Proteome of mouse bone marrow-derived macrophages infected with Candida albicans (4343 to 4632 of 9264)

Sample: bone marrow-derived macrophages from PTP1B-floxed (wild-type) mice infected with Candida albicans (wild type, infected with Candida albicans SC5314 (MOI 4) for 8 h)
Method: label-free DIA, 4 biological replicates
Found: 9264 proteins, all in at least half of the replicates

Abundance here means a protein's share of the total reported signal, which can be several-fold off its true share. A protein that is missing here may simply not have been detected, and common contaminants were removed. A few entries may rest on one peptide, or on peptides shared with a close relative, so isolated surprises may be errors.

rank,gene,description,organism,share (ppm),detected in
4343,Slain2,SLAIN motif-containing protein 2,Mus musculus,12,4/4
4344,Apoo,MICOS complex subunit Mic26,Mus musculus,12,4/4
4345,COQ5,"2-methoxy-6-polyprenyl-1,4-benzoquinol methylase, mitochondrial",Candida albicans,12,4/4
4346,orf19.7522,Aminotransferase class I/classII domain-containing protein,Candida albicans,12,4/4
4347,MAL2,"Oligo-1,6-glucosidase IMA1",Candida albicans,12,4/4
4348,Ipo11,Importin-11,Mus musculus,12,4/4
4349,ARG4,Arginosuccinase,Candida albicans,12,4/4
4350,Araf,Serine/threonine-protein kinase A-Raf,Mus musculus,12,4/4
4351,Spryd7,SPRY domain-containing protein 7,Mus musculus,12,4/4
4352,Epn1,Epsin-1,Mus musculus,12,4/4
4353,Rrp1,Ribosomal RNA processing protein 1 homolog A,Mus musculus,12,4/4
4354,Tbrg4,FAST kinase domain-containing protein 4,Mus musculus,12,4/4
4355,Lancl1,Glutathione S-transferase LANCL1,Mus musculus,12,4/4
4356,Oasl2,2'-5'-oligoadenylate synthase-like protein 2,Mus musculus,12,4/4
4357,As3mt,Arsenite methyltransferase,Mus musculus,12,4/4
4358,CDC54,DNA replication licensing factor MCM4,Candida albicans,12,4/4
4359,orf19.7826,Phospholipid/glycerol acyltransferase domain-containing protein,Candida albicans,12,4/4
4360,ARC18,Actin-related protein 2/3 complex subunit 3,Candida albicans,12,4/4
4361,Atp8a1,Phospholipid-transporting ATPase IA,Mus musculus,12,4/4
4362,Fads1,Acyl-CoA (8-3)-desaturase,Mus musculus,12,4/4
4363,Isoc2a,Isochorismatase domain-containing protein 2A,Mus musculus,12,4/4
4364,Cog8,Conserved oligomeric Golgi complex subunit 8,Mus musculus,12,4/4
4365,Hnmt,Histamine N-methyltransferase,Mus musculus,12,4/4
4366,ZRT2,Low-affinity Zn(2+) transporter,Candida albicans,12,4/4
4367,FAD2,Fad2p,Candida albicans,12,4/4
4368,ARP4,Actin-related protein 4,Candida albicans,12,4/4
4369,Trappc9,Trafficking protein particle complex subunit 9,Mus musculus,12,4/4
4370,CKB2,Casein kinase II subunit beta,Candida albicans,12,4/4
4371,SKN1,Skn1p,Candida albicans,12,4/4
4372,orf19.13010,ribonuclease H,Candida albicans,12,4/4
4373,orf19.10371,Mitochondrial 37S ribosomal protein MRP21,Candida albicans,12,4/4
4374,Lipe,Hormone-sensitive lipase,Mus musculus,12,4/4
4375,Thoc6,THO complex subunit 6 homolog,Mus musculus,12,4/4
4376,Las1l,Ribosomal biogenesis protein LAS1L,Mus musculus,12,4/4
4377,ZRC1,Zn(2+) transporter,Candida albicans,12,4/4
4378,Engase,Cytosolic endo-beta-N-acetylglucosaminidase,Mus musculus,12,4/4
4379,Ass1,Argininosuccinate synthase,Mus musculus,12,4/4
4380,orf19.8433,Uncharacterized protein,Candida albicans,12,4/4
4381,Hebp1,Heme-binding protein 1,Mus musculus,12,4/4
4382,Stard5,StAR-related lipid transfer protein 5,Mus musculus,12,4/4
4383,orf19.9964,5'-deoxynucleotidase,Candida albicans,12,4/4
4384,Tgfb1,Transforming growth factor beta-1 proprotein,Mus musculus,12,4/4
4385,DIP5,Dip5p,Candida albicans,12,4/4
4386,Acss1,"Acetyl-coenzyme A synthetase 2-like, mitochondrial",Mus musculus,12,4/4
4387,Casp6,Caspase-6,Mus musculus,12,4/4
4388,Dnajc9,DnaJ homolog subfamily C member 9,Mus musculus,12,4/4
4389,Ppp1r14b,Protein phosphatase 1 regulatory subunit 14B,Mus musculus,12,4/4
4390,Edc3,Enhancer of mRNA-decapping protein 3,Mus musculus,12,4/4
4391,Grwd1,Glutamate-rich WD repeat-containing protein 1,Mus musculus,12,4/4
4392,Atp2a3,Sarcoplasmic/endoplasmic reticulum calcium ATPase 3,Mus musculus,12,4/4
4393,Golt1b,Vesicle transport protein GOT1B,Mus musculus,12,4/4
4394,orf19.5686,Transmembrane protein,Candida albicans,12,4/4
4395,Ppt2,Lysosomal thioesterase PPT2,Mus musculus,12,4/4
4396,RPN11,Proteasome regulatory particle lid subunit,Candida albicans,12,4/4
4397,orf19.9516,JmjC domain-containing protein,Candida albicans,12,4/4
4398,orf19.7740,Uncharacterized protein,Candida albicans,12,4/4
4399,Wapl,Wings apart-like protein homolog,Mus musculus,12,4/4
4400,Sf3b6,Splicing factor 3B subunit 6,Mus musculus,12,4/4
4401,SEC11,Signal peptidase complex catalytic subunit SEC11,Candida albicans,12,4/4
4402,Gng12,Guanine nucleotide-binding protein G(I)/G(S)/G(O) subunit gamma-12,Mus musculus,12,4/4
4403,Eif1b,Eukaryotic translation initiation factor 1b,Mus musculus,12,4/4
4404,Psen1,Presenilin-1,Mus musculus,12,4/4
4405,Clns1a,Methylosome subunit pICln,Mus musculus,12,4/4
4406,Def6,Differentially expressed in FDCP 6,Mus musculus,12,4/4
4407,Mtx2,Metaxin-2,Mus musculus,12,4/4
4408,Psph,Phosphoserine phosphatase,Mus musculus,12,4/4
4409,orf19.804.1,Uncharacterized protein,Candida albicans,12,4/4
4410,Inpp1,Inositol polyphosphate 1-phosphatase,Mus musculus,12,4/4
4411,Shc1,SHC-transforming protein 1,Mus musculus,12,4/4
4412,Fig4,Polyphosphoinositide phosphatase,Mus musculus,12,4/4
4413,Irf3,Interferon regulatory factor 3,Mus musculus,12,4/4
4414,Slc30a7,Zinc transporter 7,Mus musculus,12,4/4
4415,Cog6,Conserved oligomeric Golgi complex subunit 6,Mus musculus,12,4/4
4416,Chmp7,Charged multivesicular body protein 7,Mus musculus,12,4/4
4417,orf19.12963,NADP-dependent alcohol dehydrogenase,Candida albicans,12,4/4
4418,orf19.10636,Methionine aminopeptidase,Candida albicans,12,4/4
4419,Mrpl37,Large ribosomal subunit protein mL37,Mus musculus,12,4/4
4420,Clpp,"ATP-dependent Clp protease proteolytic subunit, mitochondrial",Mus musculus,12,4/4
4421,APL4,AP-1 complex subunit gamma,Candida albicans,12,4/4
4422,Bsg,Basigin,Mus musculus,12,4/4
4423,Cnih4,Protein cornichon homolog 4,Mus musculus,12,4/4
4424,Npl,N-acetylneuraminate lyase,Mus musculus,12,4/4
4425,STT4,1-phosphatidylinositol 4-kinase,Candida albicans,12,4/4
4426,Seh1l,Nucleoporin SEH1,Mus musculus,12,4/4
4427,Csad,Cysteine sulfinic acid decarboxylase,Mus musculus,12,4/4
4428,orf19.13904,Golgi SNAP receptor complex member 1,Candida albicans,12,4/4
4429,Hmbs,Porphobilinogen deaminase,Mus musculus,12,4/4
4430,Derl2,Derlin-2,Mus musculus,12,4/4
4431,Otulin,Ubiquitin thioesterase otulin,Mus musculus,12,4/4
4432,orf19.13856,Mitochondrial 54S ribosomal protein MRP49,Candida albicans,12,4/4
4433,Card19,Caspase recruitment domain-containing protein 19,Mus musculus,12,4/4
4434,Sumf2,Inactive C-alpha-formylglycine-generating enzyme 2,Mus musculus,12,4/4
4435,CDC55,Protein phosphatase PP2A regulatory subunit B,Candida albicans,12,4/4
4436,IFG3,Ifg3p,Candida albicans,12,4/4
4437,Hmgn1,Non-histone chromosomal protein HMG-14,Mus musculus,12,4/4
4438,Igf2,Insulin-like growth factor 2,Mus musculus,12,4/4
4439,Cd300ld3,CMRF35-like molecule 3,Mus musculus,12,4/4
4440,XKS1,Xylulokinase,Candida albicans,12,4/4
4441,Dcun1d4,DCN1-like protein 4,Mus musculus,12,4/4
4442,Kdm3b,Lysine-specific demethylase 3B,Mus musculus,12,4/4
4443,Sgsh,Q3N-sulfoglucosamine sulfohydrolase,Mus musculus,12,4/4
4444,Mix23,Protein MIX23,Mus musculus,12,4/4
4445,Exosc8,Exosome complex component RRP43,Mus musculus,12,4/4
4446,Sumo1,Small ubiquitin-related modifier 1,Mus musculus,12,4/4
4447,Exosc4,Exosome complex component RRP41,Mus musculus,12,4/4
4448,BPL1,Biotin--[acetyl-CoA-carboxylase] ligase,Candida albicans,12,4/4
4449,Chtop,Chromatin target of PRMT1 protein,Mus musculus,12,4/4
4450,Rarres2,Retinoic acid receptor responder protein 2,Mus musculus,12,4/4
4451,orf19.7108,Ribulose-phosphate 3-epimerase,Candida albicans,12,4/4
4452,Nr3c1,Glucocorticoid receptor,Mus musculus,12,4/4
4453,Drap1,Dr1-associated corepressor,Mus musculus,12,4/4
4454,Cstf1,Cleavage stimulation factor subunit 1,Mus musculus,12,4/4
4455,Ccdc50,Coiled-coil domain-containing protein 50,Mus musculus,12,4/4
4456,RFC3,Replication factor C subunit 3,Candida albicans,12,4/4
4457,orf19.7086,Importin N-terminal domain-containing protein,Candida albicans,12,4/4
4458,Wdr18,WD repeat-containing protein 18,Mus musculus,12,4/4
4459,orf19.11608,ER membrane protein complex subunit 1,Candida albicans,12,4/4
4460,Rfc5,Replication factor C subunit 5,Mus musculus,12,4/4
4461,Rprd1b,Regulation of nuclear pre-mRNA domain-containing protein 1B,Mus musculus,12,4/4
4462,Dpf2,Zinc finger protein ubi-d4,Mus musculus,12,4/4
4463,Ddrgk1,DDRGK domain-containing protein 1,Mus musculus,12,4/4
4464,Tmem256,Transmembrane protein 256,Mus musculus,12,4/4
4465,SMC6,DNA repair protein,Candida albicans,12,3/4
4466,SNO1,glutaminase,Candida albicans,11,4/4
4467,Map3k20,Mitogen-activated protein kinase kinase kinase 20,Mus musculus,11,4/4
4468,orf19.9226,Pal1-domain-containing protein,Candida albicans,11,4/4
4469,orf19.12313,Uncharacterized protein,Candida albicans,11,4/4
4470,Srp9,Signal recognition particle 9 kDa protein,Mus musculus,11,4/4
4471,Osbpl1a,Oxysterol-binding protein-related protein 1,Mus musculus,11,4/4
4472,Ech1,"Delta(3,5)-Delta(2,4)-dienoyl-CoA isomerase, mitochondrial",Mus musculus,11,4/4
4473,Ndc1,Nucleoporin NDC1,Mus musculus,11,4/4
4474,Wdr6,tRNA (34-2'-O)-methyltransferase regulator WDR6,Mus musculus,11,4/4
4475,orf19.10856,Mitochondrial 54S ribosomal protein YmL23,Candida albicans,11,4/4
4476,Msmo1,Methylsterol monooxygenase 1,Mus musculus,11,4/4
4477,Ncdn,Neurochondrin,Mus musculus,11,4/4
4478,LSM4,U6 snRNA-associated Sm-like protein LSm4,Candida albicans,11,4/4
4479,NUP82,Linker nucleoporin,Candida albicans,11,4/4
4480,Itch,E3 ubiquitin-protein ligase Itchy,Mus musculus,11,4/4
4481,AYR1,Acylglycerone-phosphate reductase,Candida albicans,11,4/4
4482,Q9CYI0,Protein Njmu-R1,Mus musculus,11,4/4
4483,Pex14,Peroxisomal membrane protein PEX14,Mus musculus,11,4/4
4484,Lzic,Protein LZIC,Mus musculus,11,4/4
4485,Pik3r5,Phosphoinositide 3-kinase regulatory subunit 5,Mus musculus,11,4/4
4486,RPL7,Rpl7p,Candida albicans,11,4/4
4487,BNA5,Kynureninase,Candida albicans,11,4/4
4488,GNA1,Glucosamine 6-phosphate N-acetyltransferase,Candida albicans,11,4/4
4489,Gabarapl2,Gamma-aminobutyric acid receptor-associated protein-like 2,Mus musculus,11,4/4
4490,Srpk1,SRSF protein kinase 1,Mus musculus,11,4/4
4491,orf19.8029,Serine/threonine protein kinase,Candida albicans,11,4/4
4492,Slc30a1,Proton-coupled zinc antiporter SLC30A1,Mus musculus,11,4/4
4493,PRS1,ribose-phosphate diphosphokinase,Candida albicans,11,4/4
4494,SRP40,Srp40p,Candida albicans,11,4/4
4495,GCD7,Translation initiation factor eIF2B subunit beta,Candida albicans,11,4/4
4496,Letmd1,LETM1 domain-containing protein 1,Mus musculus,11,4/4
4497,orf19.9119,Mitochondrial 37S ribosomal protein MRPS8,Candida albicans,11,4/4
4498,Lacc1,Purine nucleoside phosphorylase LACC1,Mus musculus,11,4/4
4499,NMD5,Nmd5p,Candida albicans,11,4/4
4500,Ndufb6,NADH dehydrogenase [ubiquinone] 1 beta subcomplex subunit 6,Mus musculus,11,4/4
4501,Pwp1,Periodic tryptophan protein 1 homolog,Mus musculus,11,4/4
4502,Ikbke,Inhibitor of nuclear factor kappa-B kinase subunit epsilon,Mus musculus,11,4/4
4503,Snrpc,U1 small nuclear ribonucleoprotein C,Mus musculus,11,4/4
4504,Exosc2,Exosome complex component RRP4,Mus musculus,11,4/4
4505,Dcakd,Dephospho-CoA kinase domain-containing protein,Mus musculus,11,4/4
4506,Capn7,Calpain-7,Mus musculus,11,4/4
4507,orf19.8510,AMP deaminase,Candida albicans,11,4/4
4508,Czib,CXXC motif containing zinc binding protein,Mus musculus,11,4/4
4509,Atxn2,Ataxin-2,Mus musculus,11,4/4
4510,GCR3,Nuclear cap-binding protein complex subunit 1,Candida albicans,11,4/4
4511,Smap1,Stromal membrane-associated protein 1,Mus musculus,11,4/4
4512,Ccdc9,Coiled-coil domain-containing protein 9,Mus musculus,11,4/4
4513,orf19.12091,Putative tubulin tyrosine ligase,Candida albicans,11,4/4
4514,Ndufs4,"NADH dehydrogenase [ubiquinone] iron-sulfur protein 4, mitochondrial",Mus musculus,11,4/4
4515,Tmod1,Tropomodulin-1,Mus musculus,11,4/4
4516,HFL1,DNA polymerase epsilon noncatalytic subunit,Candida albicans,11,4/4
4517,orf19.9091,Ubiquitin carboxyl-terminal hydrolase,Candida albicans,11,4/4
4518,CAALFM_C602030CA,ATP-dependent (S)-NAD(P)H-hydrate dehydratase,Candida albicans,11,4/4
4519,Arhgap31,Rho GTPase-activating protein 31,Mus musculus,11,4/4
4520,Dhx36,ATP-dependent DNA/RNA helicase DHX36,Mus musculus,11,4/4
4521,MZM1,"Mitochondrial zinc maintenance protein 1, mitochondrial",Candida albicans,11,4/4
4522,orf19.10875,Mitochondrial 54S ribosomal protein YmL22,Candida albicans,11,4/4
4523,Hagh,"Hydroxyacylglutathione hydrolase, mitochondrial",Mus musculus,11,4/4
4524,Dr1,Protein Dr1,Mus musculus,11,4/4
4525,orf19.9231,Mitochondrial 37S ribosomal protein MRP1,Candida albicans,11,4/4
4526,Thoc5,THO complex subunit 5 homolog,Mus musculus,11,4/4
4527,orf19.9418,Ribosome maturation protein SDO1/SBDS N-terminal domain-containing protein,Candida albicans,11,4/4
4528,Ttc27,Tetratricopeptide repeat protein 27,Mus musculus,11,4/4
4529,Slfn9,Schlafen family member 9,Mus musculus,11,4/4
4530,Msh6,DNA mismatch repair protein Msh6,Mus musculus,11,4/4
4531,Retreg1,Reticulophagy regulator 1,Mus musculus,11,4/4
4532,Virma,Protein virilizer homolog,Mus musculus,11,4/4
4533,Add3,Gamma-adducin,Mus musculus,11,4/4
4534,Xylt2,Xylosyltransferase 2,Mus musculus,11,4/4
4535,Bloc1s4,Biogenesis of lysosome-related organelles complex 1 subunit 4,Mus musculus,11,4/4
4536,Amfr,E3 ubiquitin-protein ligase AMFR,Mus musculus,11,4/4
4537,Naip2,Baculoviral IAP repeat-containing protein 1b,Mus musculus,11,4/4
4538,Reps1,RalBP1-associated Eps domain-containing protein 1,Mus musculus,11,4/4
4539,orf19.7199,UPF0303 protein,Candida albicans,11,4/4
4540,orf19.10478,C2H2-type domain-containing protein,Candida albicans,11,4/4
4541,orf19.12968,Uncharacterized protein,Candida albicans,11,4/4
4542,Lsm12,Protein LSM12,Mus musculus,11,4/4
4543,USO6,Uso6p,Candida albicans,11,4/4
4544,PCT1,choline-phosphate cytidylyltransferase,Candida albicans,11,4/4
4545,Armcx3,Armadillo repeat-containing X-linked protein 3,Mus musculus,11,4/4
4546,Tgtp2/Tgtp1,T-cell-specific guanine nucleotide triphosphate-binding protein 2,Mus musculus,11,4/4
4547,Dlg1,Disks large homolog 1,Mus musculus,11,4/4
4548,orf19.12805,Ubiquitin domain-containing protein DSK2,Candida albicans,11,4/4
4549,Smpd4,Sphingomyelin phosphodiesterase 4,Mus musculus,11,4/4
4550,orf19.9567,DNA-directed RNA polymerase I subunit,Candida albicans,11,4/4
4551,RPD31,histone deacetylase,Candida albicans,11,4/4
4552,RSC4,Bromo domain-containing protein,Candida albicans,11,4/4
4553,Mrpl39,Large ribosomal subunit protein mL39,Mus musculus,11,4/4
4554,Cdk9,Cyclin-dependent kinase 9,Mus musculus,11,4/4
4555,Nt5c3b,7-methylguanosine phosphate-specific 5'-nucleotidase,Mus musculus,11,4/4
4556,orf19.36.1,Antitoxin,Candida albicans,11,4/4
4557,Iqsec1,IQ motif and SEC7 domain-containing protein 1,Mus musculus,11,4/4
4558,Mrps9,Small ribosomal subunit protein uS9m,Mus musculus,11,4/4
4559,Cdk17,Cyclin-dependent kinase 17,Mus musculus,11,4/4
4560,Osbpl2,Oxysterol-binding protein-related protein 2,Mus musculus,11,4/4
4561,Gtf2f2,General transcription factor IIF subunit 2,Mus musculus,11,4/4
4562,Pgs1,"CDP-diacylglycerol--glycerol-3-phosphate 3-phosphatidyltransferase, mitochondrial",Mus musculus,11,4/4
4563,Gys1,"Glycogen [starch] synthase, muscle",Mus musculus,11,4/4
4564,Pfdn4,E9Q6Prefoldin subunit 4,Mus musculus,11,4/4
4565,Mfsd12,Major facilitator superfamily domain-containing protein 12,Mus musculus,11,4/4
4566,CAALFM_C305360CA,"Lon protease homolog 2, peroxisomal",Candida albicans,11,4/4
4567,Atp2c1,Calcium-transporting ATPase type 2C member 1,Mus musculus,11,4/4
4568,CHS2,chitin synthase,Candida albicans,11,4/4
4569,orf19.10640,Syntaxin-binding protein,Candida albicans,11,4/4
4570,Cmtm7,CKLF-like MARVEL transmembrane domain-containing protein 7,Mus musculus,11,4/4
4571,AIM36,"Altered inheritance of mitochondria protein 36, mitochondrial",Candida albicans,11,4/4
4572,Cbx5,Chromobox protein homolog 5,Mus musculus,11,4/4
4573,Fmr1,Fragile X messenger ribonucleoprotein 1,Mus musculus,11,4/4
4574,MNN9,Mannan polymerase complex subunit MNN9,Candida albicans,11,4/4
4575,EFG1,Enhanced filamentous growth protein 1,Candida albicans,11,4/4
4576,Tsfm,"Elongation factor Ts, mitochondrial",Mus musculus,11,4/4
4577,JEM1,Jem1p,Candida albicans,11,4/4
4578,Psmf1,Proteasome inhibitor PI31 subunit,Mus musculus,11,4/4
4579,NOP15,rRNA-binding ribosome biosynthesis protein,Candida albicans,11,4/4
4580,orf19.13050,Uncharacterized protein,Candida albicans,11,4/4
4581,Mrpl23,Large ribosomal subunit protein uL23m,Mus musculus,11,4/4
4582,LIG1,tRNA ligase,Candida albicans,11,4/4
4583,DPB4,DNA polymerase epsilon noncatalytic subunit,Candida albicans,11,4/4
4584,Mff,Mitochondrial fission factor,Mus musculus,11,4/4
4585,Mpst,3-mercaptopyruvate sulfurtransferase,Mus musculus,11,4/4
4586,Aida,"Axin interactor, dorsalization-associated protein",Mus musculus,11,4/4
4587,Aoah,Acyloxyacyl hydrolase,Mus musculus,11,4/4
4588,Cbx1,Chromobox protein homolog 1,Mus musculus,11,4/4
4589,Acot11,Acyl-coenzyme A thioesterase 11,Mus musculus,11,4/4
4590,Poglut3,Protein O-glucosyltransferase 3,Mus musculus,11,4/4
4591,Ssu72,RNA polymerase II subunit A C-terminal domain phosphatase SSU72,Mus musculus,11,4/4
4592,RTS1,Serine/threonine-protein phosphatase 2A 56 kDa regulatory subunit,Candida albicans,11,4/4
4593,Slc38a7,Sodium-coupled neutral amino acid transporter 7,Mus musculus,11,4/4
4594,Nucks1,Nuclear ubiquitous casein and cyclin-dependent kinase substrate 1,Mus musculus,11,4/4
4595,Vps37b,Vacuolar protein sorting-associated protein 37B,Mus musculus,11,4/4
4596,Ncoa5,Nuclear receptor coactivator 5,Mus musculus,11,4/4
4597,Tia1,Cytotoxic granule associated RNA binding protein TIA1,Mus musculus,11,4/4
4598,Ndufb3,NADH dehydrogenase [ubiquinone] 1 beta subcomplex subunit 3,Mus musculus,11,4/4
4599,Sun1,SUN domain-containing protein 1,Mus musculus,11,4/4
4600,Spns1,Protein spinster homolog 1,Mus musculus,11,4/4
4601,Madd,MAP kinase-activating death domain protein,Mus musculus,11,4/4
4602,orf19.12961,Ubiquinol-cytochrome c chaperone domain-containing protein,Candida albicans,11,4/4
4603,VTI1,V-SNARE protein,Candida albicans,11,4/4
4604,Slc44a1,Choline transporter-like protein 1,Mus musculus,11,4/4
4605,Rhot1,Mitochondrial Rho GTPase 1,Mus musculus,11,4/4
4606,Atl2,Atlastin-2,Mus musculus,11,4/4
4607,Tprg1l,Tumor protein p63-regulated gene 1-like protein,Mus musculus,11,4/4
4608,Exoc6,Exocyst complex component 6,Mus musculus,11,4/4
4609,orf19.13406,Prefoldin subunit 3,Candida albicans,11,4/4
4610,Ndrg3,Protein NDRG3,Mus musculus,11,4/4
4611,NTE1,Lysophospholipase NTE1,Candida albicans,11,4/4
4612,Cd300a,CMRF35-like molecule 8,Mus musculus,11,4/4
4613,COQ7,"5-demethoxyubiquinone hydroxylase, mitochondrial",Candida albicans,10,4/4
4614,orf19.9526,Cvb1 protein,Candida albicans,10,4/4
4615,Patl1,Protein PAT1 homolog 1,Mus musculus,10,4/4
4616,Atp8b4,A2Phospholipid-transporting ATPase,Mus musculus,10,4/4
4617,Ldlr,Low-density lipoprotein receptor,Mus musculus,10,4/4
4618,Fam50a,Protein FAM50A,Mus musculus,10,4/4
4619,Tmem165,Putative divalent cation/proton antiporter TMEM165,Mus musculus,10,4/4
4620,Dohh,Deoxyhypusine hydroxylase,Mus musculus,10,4/4
4621,orf19.12987,RRM domain-containing protein,Candida albicans,10,4/4
4622,COI1,Coi1p,Candida albicans,10,4/4
4623,orf19.10125,DNA-directed RNA polymerase subunit,Candida albicans,10,4/4
4624,orf19.13678,NEDD8-activating enzyme E1 regulatory subunit,Candida albicans,10,4/4
4625,Arap3,"Arf-GAP with Rho-GAP domain, ANK repeat and PH domain-containing protein 3",Mus musculus,10,4/4
4626,Nup85,Nuclear pore complex protein Nup85,Mus musculus,10,4/4
4627,orf19.7329,E2 ubiquitin-conjugating protein,Candida albicans,10,4/4
4628,Zbp1,Z-DNA-binding protein 1,Mus musculus,10,4/4
4629,orf19.6079,Ty3 transposon capsid-like protein domain-containing protein,Candida albicans,10,4/4
4630,HSM3,DNA mismatch repair protein HSM3,Candida albicans,10,4/4
4631,Dock5,Dedicator of cytokinesis protein 5,Mus musculus,10,4/4
4632,Tmem106b,Transmembrane protein 106B,Mus musculus,10,4/4